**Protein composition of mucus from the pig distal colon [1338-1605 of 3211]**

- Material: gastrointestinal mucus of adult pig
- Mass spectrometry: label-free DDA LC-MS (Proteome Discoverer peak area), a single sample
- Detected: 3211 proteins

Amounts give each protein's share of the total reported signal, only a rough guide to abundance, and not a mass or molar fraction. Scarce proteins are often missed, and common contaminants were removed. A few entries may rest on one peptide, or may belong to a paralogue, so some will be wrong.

| gene | name | abundance (ppm) |
| --- | --- | --- |
| XPNPEP1 | X-prolyl aminopeptidase (Aminopeptidase P) 1, soluble | 55 |
| PRKAR1A | cAMP-dependent protein kinase type I-alpha regulatory subunit | 55 |
| P2RX4 | P2X purinoceptor | 55 |
| FARSB | B5 domain-containing protein | 55 |
| GNAS | Guanine nucleotide-binding protein G(s) subunit alpha | 55 |
| P35479 | Leukocyte cysteine proteinase inhibitor 1 | 55 |
| FBP1 | Fructose-1,6-bisphosphatase 1 | 55 |
| GIMAP4 | GTPase IMAP family member 4 | 55 |
| DBI | Acyl-CoA-binding protein | 55 |
| RALGAPA2 | Ral GTPase activating protein catalytic alpha subunit 2 | 54 |
| DARS | Aspartyl-tRNA synthetase | 54 |
| NDUFA2 | NADH dehydrogenase [ubiquinone] 1 alpha subcomplex subunit 2 | 54 |
| STRAP | Serine/threonine kinase receptor associated protein | 54 |
| VPS45 | Uncharacterized protein | 54 |
| CCDC58 | Coiled-coil domain containing 58 | 54 |
| ITIH2 | Inter-alpha-trypsin inhibitor heavy chain H2 | 54 |
| FUCA2 | Alpha-L-fucosidase | 54 |
| PRKACA | cAMP-dependent protein kinase catalytic subunit alpha | 54 |
| PRKACB | cAMP-dependent protein kinase catalytic subunit beta | 54 |
| CCDC47 | Coiled-coil domain containing 47 | 54 |
| LOC100621639 | IF rod domain-containing protein | 54 |
| LOC100523670 | IF rod domain-containing protein | 54 |
| NPTN | Neuroplastin | 54 |
| RBM8A | RNA-binding protein 8A | 54 |
| HM13 | Histocompatibility minor 13 | 54 |
| GRN | Uncharacterized protein | 54 |
| P3H1 | Prolyl 3-hydroxylase 1 | 53 |
| OAS1 | 2'-5'-oligoadenylate synthase 1 | 53 |
| IDH3G | Isocitrate dehydrogenase | 53 |
| I3LFU3 | RING-type domain-containing protein | 53 |
| RBBP4 | Histone-binding protein RBBP4 | 53 |
| H1F0 | H1 histone family member 0 | 53 |
| C9 | MACPF domain-containing protein | 53 |
| TTC38 | Tetratricopeptide repeat domain 38 | 53 |
| MAN2B1 | Alpha-mannosidase | 53 |
| DSTN | Destrin | 53 |
| BPNT1 | 3'(2'), 5'-bisphosphate nucleotidase 1 | 53 |
| VPS4B | Vacuolar protein sorting 4 homolog B | 53 |
| SMAP2 | Small ArfGAP2 | 52 |
| OS9 | OS9 endoplasmic reticulum lectin | 52 |
| ACADM | Medium-chain-specific acyl-CoA dehydrogenase, mitochondrial | 52 |
| BUB3 | BUB3 mitotic checkpoint protein | 52 |
| KDELR2 | KDEL endoplasmic reticulum protein retention receptor 2 | 52 |
| FMNL2 | Formin like 2 | 52 |
| CHMP1A | Uncharacterized protein | 52 |
| FERMT2 | Fermitin family member 2 | 52 |
| FKBP3 | Peptidylprolyl isomerase | 52 |
| HNRNPUL2 | Uncharacterized protein | 52 |
| MRPS36 | 28S ribosomal protein S36, mitochondrial | 52 |
| PPIC | Peptidylprolyl isomerase C | 52 |
| LRRFIP1 | LRR binding FLII interacting protein 1 | 52 |
| PRMT1 | Protein arginine methyltransferase 1 | 52 |
| PSME3 | Proteasome activator complex subunit 3 | 52 |
| PCBD2 | Uncharacterized protein | 51 |
| AUP1 | AUP1 lipid droplet regulating VLDL assembly factor | 51 |
| NDUFB8 | NADH dehydrogenase [ubiquinone] 1 beta subcomplex subunit 8, mitochondrial | 51 |
| CDA | Cytidine deaminase | 51 |
| PAPSS1 | 3'-phosphoadenosine 5'-phosphosulfate synthase 1 | 51 |
| AP3M1 | Adaptor related protein complex 3 subunit mu 1 | 51 |
| PSMA8 | Proteasome subunit alpha type | 51 |
| LMO7 | LIM domain 7 | 51 |
| PSMD14 | 26S proteasome non-ATPase regulatory subunit 14 | 51 |
| PHPT1 | 14 kDa phosphohistidine phosphatase | 50 |
| CNP | 2',3'-cyclic-nucleotide 3'-phosphodiesterase | 50 |
| RIDA | 2-iminobutanoate/2-iminopropanoate deaminase | 50 |
| MRPS26 | 28S ribosomal protein S26, mitochondrial | 50 |
| DPYD | Dihydropyrimidine dehydrogenase [NADP(+)] | 50 |
| LOC100520329 | Amine oxidase | 50 |
| AGPS | Alkylglycerone phosphate synthase | 50 |
| DYNC1LI1 | Dynein light intermediate chain | 50 |
| RAB25 | RAB25, member RAS oncogene family | 50 |
| VPS36 | Vacuolar protein sorting 36 homolog | 50 |
| CTSC | Cathepsin C | 50 |
| CASKIN2 | CASK interacting protein 2 | 50 |
| ALDH5A1 | Uncharacterized protein | 50 |
| SEPTIN6 | Septin 6 | 50 |
| AP2A2 | AP-2 complex subunit alpha | 49 |
| CDC37 | Cell division cycle 37 | 49 |
| SULT1B1 | Sulfotransferase | 49 |
| EIF2A | Eukaryotic translation initiation factor 2A | 49 |
| DNAJA1 | DnaJ homolog subfamily A member 1 isoform 1 | 49 |
| OGFR | Opioid growth factor receptor | 49 |
| ITLN2 | Intelectin 2 | 49 |
| SH3BGRL | SH3 domain-binding glutamic acid-rich-like protein | 49 |
| M6PR | Cation-dependent mannose-6-phosphate receptor isoform 1 | 49 |
| SLIRP | RRM domain-containing protein | 49 |
| ABCD3 | ATP binding cassette subfamily D member 3 | 49 |
| ACSF3 | Acyl-CoA synthetase family member 3 | 49 |
| SEC62 | Translocation protein SEC62 | 49 |
| TOP2B | Uncharacterized protein | 49 |
| AP2M1 | AP-2 complex subunit mu | 49 |
| HSDL2 | Hydroxysteroid dehydrogenase like 2 | 49 |
| VILL | Villin like | 49 |
| BRDT | Bromodomain testis associated | 49 |
| SMAP1 | Small ArfGAP 1 | 49 |
| RTN4 | Reticulon 4 | 48 |
| MCCC1 | DCN1-like protein | 48 |
| CDHR5 | Cadherin related family member 5 | 48 |
| CLCN2 | Chloride channel protein | 48 |
| FMR1 | Fragile X mental retardation 1 | 48 |
| SRSF9 | Uncharacterized protein | 48 |
| PSMA4 | Proteasome subunit alpha 4 | 48 |
| PTS | 6-pyruvoyl tetrahydrobiopterin synthase | 48 |
| CIB1 | Calcium and integrin binding 1 | 48 |
| GNAI2 | G protein subunit alpha i2 | 48 |
| ERLEC1 | Endoplasmic reticulum lectin 1 | 47 |
| AP3B1 | AP-3 complex subunit beta | 47 |
| FARSA | Phenylalanine--tRNA ligase alpha subunit | 47 |
| TOLLIP | Uncharacterized protein | 47 |
| BCAP29 | B cell receptor associated protein 29 | 47 |
| SUPT16H | FACT complex subunit SPT16 | 47 |
| MGAM | Maltase-glucoamylase | 47 |
| RMDN1 | Regulator of microtubule dynamics 1 | 47 |
| TIMM50 | Mitochondrial import inner membrane translocase subunit TIM50 | 47 |
| GNA13 | G protein subunit alpha 13 | 47 |
| NDUFB5 | NADH:ubiquinone oxidoreductase subunit B5 | 47 |
| GSDMD | Gasdermin D | 47 |
| SLC22A18 | Solute carrier family 22 member 18 | 47 |
| NUDCD3 | NudC domain containing 3 | 47 |
| TCOF1 | Treacle ribosome biogenesis factor 1 | 46 |
| ITIH4 | Inter-alpha-trypsin inhibitor heavy chain H4 | 46 |
| CELA2A | Chymotrypsin-like elastase family member 2A | 46 |
| KCTD12 | Potassium channel tetramerization domain containing 12 | 46 |
| HMGCS2 | Hydroxymethylglutaryl-CoA synthase, mitochondrial | 46 |
| PLA2G2A | Phospholipase A(2) | 46 |
| SERPINB8 | Serpin B8 isoform a | 46 |
| AIMP1 | Aminoacyl tRNA synthetase complex interacting multifunctional protein 1 | 46 |
| ENOPH1 | Enolase-phosphatase 1 | 46 |
| PARP1 | Poly [ADP-ribose] polymerase | 46 |
| BCAS1 | Breast carcinoma amplified sequence 1 | 46 |
| TMEM70 | Transmembrane protein 70 | 46 |
| BDH1 | 3-hydroxybutyrate dehydrogenase 1 | 45 |
| CYB5A | Cytochrome b5 | 45 |
| CARS | Cysteinyl-tRNA synthetase | 45 |
| DDX1 | DEAD-box helicase 1 | 45 |
| NAA15 | N(alpha)-acetyltransferase 15, NatA auxiliary subunit | 45 |
| BSPRY | B box and SPRY domain-containing protein isoform 2 | 45 |
| YES1 | Tyrosine-protein kinase | 45 |
| FYN | Tyrosine-protein kinase | 45 |
| PDHX | Dihydrolipoamide acetyltransferase component of pyruvate dehydrogenase complex | 45 |
| MPP1 | 55 kDa erythrocyte membrane protein isoform 1 | 45 |
| ASRGL1 | Asparaginase and isoaspartyl peptidase 1 | 45 |
| DDX21 | DEAD (Asp-Glu-Ala-Asp) box helicase 21 | 45 |
| DNAJC9 | DnaJ heat shock protein family (Hsp40) member C9 | 45 |
| SDHD | Succinate dehydrogenase [ubiquinone] cytochrome b small subunit, mitochondrial | 45 |
| GAR1 | H/ACA ribonucleoprotein complex subunit | 44 |
| IFIT5 | Interferon induced protein with tetratricopeptide repeats 5 | 44 |
| OTUB1 | Ubiquitin thioesterase | 44 |
| SMPD4 | Sphingomyelin phosphodiesterase 4 | 44 |
| MARK2 | Non-specific serine/threonine protein kinase | 44 |
| GUSB | Beta-glucuronidase | 44 |
| AARSD1 | Alanyl-tRNA editing protein Aarsd1 | 44 |
| MTREX | Exosome RNA helicase MTR4 | 44 |
| UBE2V2 | Uncharacterized protein | 44 |
| STK26 | Uncharacterized protein | 44 |
| STK24 | Serine/threonine kinase 24 | 44 |
| CYB5B | Cytochrome b5 heme-binding domain-containing protein | 44 |
| ATR | ATR serine/threonine kinase | 44 |
| EPHX2 | Bifunctional epoxide hydrolase 2 | 44 |
| TCERG1 | Transcription elongation regulator 1 | 44 |
| TRAF3IP3 | TRAF3 interacting protein 3 | 44 |
| VWA8 | von Willebrand factor A domain containing 8 | 44 |
| KRAS | GTPase KRas isoform X2 | 44 |
| SNRPF | Sm domain-containing protein | 44 |
| EIF3J | Eukaryotic translation initiation factor 3 subunit J | 44 |
| YTHDF3 | YTH N6-methyladenosine RNA binding protein 3 | 44 |
| SNU13 | Uncharacterized protein | 44 |
| EHHADH | Enoyl-CoA hydratase and 3-hydroxyacyl CoA dehydrogenase | 43 |
| SNRNP40 | Small nuclear ribonucleoprotein U5 subunit 40 | 43 |
| GOT1 | Aspartate aminotransferase, cytoplasmic | 43 |
| KIF13B | Kinesin-like protein | 43 |
| ANXA13 | Annexin | 43 |
| IFI44L | Interferon induced protein 44 like | 43 |
| GAL3ST2 | Galactose-3-O-sulfotransferase 2 | 43 |
| SLC25A13 | Solute carrier family 25 member 13 | 43 |
| SUCLA2 | Succinate--CoA ligase | 43 |
| RPS6KA3 | Ribosomal protein S6 kinase A3 | 43 |
| ECHDC1 | Ethylmalonyl-CoA decarboxylase 1 | 43 |
| GMPPB | Mannose-1-phosphate guanylyltransferase catalytic subunit beta | 43 |
| SRP72 | Signal recognition particle subunit SRP72 | 43 |
| PSMD10 | Proteasome 26S subunit, non-ATPase 10 | 43 |
| LOC100524239 | Cytochrome b-c1 complex subunit 10 | 43 |
| CGAS | Cyclic GMP-AMP synthase | 43 |
| DDAH1 | Dimethylarginine dimethylaminohydrolase 1 | 43 |
| GMPS | Guanine monophosphate synthase | 43 |
| ISOC2 | Isochorismatase domain containing 2 | 43 |
| VAMP3 | V-SNARE coiled-coil homology domain-containing protein | 42 |
| AKAP8 | A-kinase anchoring protein 8 | 42 |
| SEC24C | SEC24 homolog C, COPII coat complex component | 42 |
| SMPDL3A | Acid sphingomyelinase-like phosphodiesterase | 42 |
| PGAM5 | PGAM family member 5, mitochondrial serine/threonine protein phosphatase | 42 |
| PDAP1 | PDGFA associated protein 1 | 42 |
| CPD | Carboxypeptidase D | 42 |
| CHP2 | Calcineurin like EF-hand protein 2 | 42 |
| PKP2 | Plakophilin 2 | 42 |
| MRTO4 | Ribosome assembly factor mrt4 | 42 |
| ACY1 | Aminoacylase-1 | 42 |
| TPR | Translocated promoter region, nuclear basket protein | 42 |
| EIF5B | Eukaryotic translation initiation factor 5B | 42 |
| IARS2 | Isoleucine--tRNA ligase, mitochondrial | 42 |
| TXNDC17 | Thioredoxin domain containing 17 | 42 |
| TRIP11 | Thyroid hormone receptor interactor 11 | 42 |
| A0A287B262 | Uncharacterized protein | 42 |
| THOC6 | THO complex 6 | 42 |
| SNX5 | PX domain-containing protein | 41 |
| ECPAS | Ecm29 proteasome adaptor and scaffold | 41 |
| CLPX | ATP-dependent Clp protease ATP-binding subunit clpX-like, mitochondrial isoform X2 | 41 |
| MCM3 | DNA helicase | 41 |
| ITIH1 | Inter-alpha-trypsin inhibitor heavy chain H1 | 41 |
| RSL1D1 | Ribosomal L1 domain containing 1 | 41 |
| LLGL2 | LLGL scribble cell polarity complex component 2 | 41 |
| DDB1 | Damage specific DNA binding protein 1 | 41 |
| TJP2 | Uncharacterized protein | 41 |
| LOC110255360 | VLIG-type G domain-containing protein | 41 |
| APPL2 | Adaptor protein, phosphotyrosine interacting with PH domain and leucine zipper 2 | 41 |
| SNX2 | Sorting nexin 2 | 41 |
| OXSR1 | Serine/threonine-protein kinase OSR1 | 41 |
| GARS | Glycyl-tRNA synthetase | 41 |
| CYP20A1 | Uncharacterized protein | 41 |
| HKDC1 | Hexokinase domain containing 1 | 40 |
| GALNT10 | Polypeptide N-acetylgalactosaminyltransferase | 40 |
| EGFR | Uncharacterized protein | 40 |
| FHL2 | Four and a half LIM domains 2 | 40 |
| FAM120A | Family with sequence similarity 120A | 40 |
| APOOL | Apolipoprotein O like | 40 |
| CTRL | Chymotrypsin like | 40 |
| APBB1IP | Amyloid beta precursor protein binding family B member 1 interacting protein | 40 |
| PTP4A1 | Protein tyrosine phosphatase 4A1 | 40 |
| F9 | Coagulation factor IX | 40 |
| TRIM28 | Tripartite motif containing 28 | 40 |
| SNX1 | Uncharacterized protein | 40 |
| FKBP8 | Peptidylprolyl isomerase | 39 |
| CISD2 | CDGSH iron sulfur domain 2 | 39 |
| RHOG | Rho-related GTP-binding protein RhoG | 39 |
| NUP98 | Nucleoporin 98 | 39 |
| SELENOT | Selenoprotein T | 39 |
| ECHDC2 | Enoyl-CoA hydratase domain containing 2 | 39 |
| CASP8 | Caspase-8 | 39 |
| TRIM6 | Tripartite motif containing 6 | 39 |
| ADAM10 | Disintegrin and metalloproteinase domain-containing protein 10 | 39 |
| PURB | Purine rich element binding protein B | 39 |
| RRAS | RAS related | 39 |
| GALNT12 | Polypeptide N-acetylgalactosaminyltransferase | 39 |
| SCAF4 | SR-related CTD associated factor 4 | 39 |
| NOP56 | NOP56 ribonucleoprotein | 39 |
| FARP1 | FERM, ARH/RhoGEF and pleckstrin domain protein 1 | 38 |
| FAAH | Fatty-acid amide hydrolase 1 | 38 |
| I3LLP2 | Alpha-amylase | 38 |
| STMN1 | Stathmin | 38 |
| ECE1 | Endothelin converting enzyme 1 | 38 |
| ME1 | Malic enzyme | 38 |
| PAPSS2 | 3'-phosphoadenosine 5'-phosphosulfate synthase 2 | 38 |
| GOLIM4 | Golgi integral membrane protein 4 | 38 |
| PDE12 | 2',5'-phosphodiesterase 12 isoform 1 | 38 |
| ANKRD13A | Ankyrin repeat domain 13A | 38 |
| LUC7L3 | LUC7 like 3 pre-mRNA splicing factor | 38 |
| DNAJC3 | Uncharacterized protein | 38 |
| DNAJA2 | DnaJ heat shock protein family (Hsp40) member A2 | 38 |
| DPP7 | Dipeptidyl peptidase 7 | 38 |
| ARHGEF16 | Rho guanine nucleotide exchange factor 16 | 38 |
| DCTN3 | Dynactin subunit 3 | 38 |
| ATP5MD | ATP synthase membrane subunit DAPIT | 38 |
| ST3GAL1 | CMP-N-acetylneuraminate-beta-galactosamide-alpha-2,3-sialyltransferase 1 | 38 |
| NOP58 | NOP58 ribonucleoprotein | 37 |
| IARS | Isoleucine--tRNA ligase, cytoplasmic | 37 |
| UCP3 | Putative mitochondrial transporter UCP3 | 37 |
| ZRANB2 | Zinc finger Ran-binding domain-containing protein 2 | 37 |
| SCAMP2 | Secretory carrier-associated membrane protein | 37 |